Homo sapiens CYP26B1 (Cytochrome P450 26B1)

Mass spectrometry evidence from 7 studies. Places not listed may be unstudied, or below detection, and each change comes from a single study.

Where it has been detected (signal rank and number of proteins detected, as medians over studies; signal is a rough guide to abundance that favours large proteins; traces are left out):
interventricular septum: no. 1600 of 5400 (1 study)

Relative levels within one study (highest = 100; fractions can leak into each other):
HCC1599 cells 100, MDA-MB-468 cells 24, HCC1937 cells 23, MDA-MB-453 cells 22, down to BT-549 cells 18

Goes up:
retinoic acid (7 days) vs vehicle, in human SH-SY5Y neuroblastoma cells: quantified only in RA 7 d (n=3)
differentiated vs undifferentiated, wild type, in human SH-SY5Y neuroblastoma cells: 3× (n=3)
differentiation for 10 days vs undifferentiated, wild type, in human SH-SY5Y neuroblastoma cells: quantified only in WT differentiated 10 (n=3)

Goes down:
CL1-5 cell line vs CL1-0 cell line, in membrane proteins from human lung adenocarcinoma cell lines: quantified only in CL1-0 (n=3)
IFN-γ (24 h) vs no IFN-γ, both with negative control siRNA, in human NCI-H1944 lung adenocarcinoma cells: 1.9× (n=3)
IFN-γ (48 h) vs no IFN-γ, both with negative control siRNA, in human NCI-H1944 lung adenocarcinoma cells: 1.4× (n=3)
IFN-γ (24 h) vs no IFN-γ, both with PTP4A1 siRNA, in human NCI-H1944 lung adenocarcinoma cells: 1.7× (n=3)
IFN-γ (48 h) vs no IFN-γ, both with PTP4A1 siRNA, in human NCI-H1944 lung adenocarcinoma cells: 1.4× (n=3)
heterozygous USP7 knockout vs wild type, differentiated, in human SH-SY5Y neuroblastoma cells: 1.5× (n=3)